# Cricetulus griseus Dolichyl-diphosphooligosaccharide--protein glycosyltransferase subunit 2 (I79_002617)

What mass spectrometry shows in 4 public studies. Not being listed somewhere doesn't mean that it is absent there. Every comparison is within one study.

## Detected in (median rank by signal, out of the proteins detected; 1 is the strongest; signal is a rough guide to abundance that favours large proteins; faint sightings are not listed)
  CHO-K1 cells — #520 of 4400 (3 studies, 480 to 1300)
  CHO-K1GS cells — #830 of 4700 (1 study)

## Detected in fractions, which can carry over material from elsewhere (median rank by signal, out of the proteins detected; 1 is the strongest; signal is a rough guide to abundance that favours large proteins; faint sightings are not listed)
  CHO cells, subcellular fractions pooled — #420 of 4600 (1 study)